PP_1269 – Universal stress protein family in Pseudomonas putida

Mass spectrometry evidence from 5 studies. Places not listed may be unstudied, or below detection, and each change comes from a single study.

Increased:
- gacA deletion vs parent strain — engineered Pseudomonas putida KT2440 strain 2162 cells — 2.5× (n=4)
- p-coumarate added to D-alanine and L-malate vs D-alanine and L-malate alone — engineered Pseudomonas putida KT2440 strain grown in M9 minimal medium — quantified only in pCA + ala + mal (n=3)
- 24 h vs 8 h in tubes — Pseudomonas putida KT2440 engineered strain 2595 — quantified only in tube 24 h (n=3)
- 48 h vs 8 h in tubes — Pseudomonas putida KT2440 engineered strain 2595 — quantified only in tube 48 h (n=3)
- acetate vs glucose as sole carbon source — rhamnolipid-producing Pseudomonas putida JAG1 (KT2440 derivative) cells grown in M9 mineral medium — quantified only in Acetate (n=5)

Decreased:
- 50 uM PQQ vs DMSO, start-phase culture — Pseudomonas putida KT2440 cells — 2× (n=4)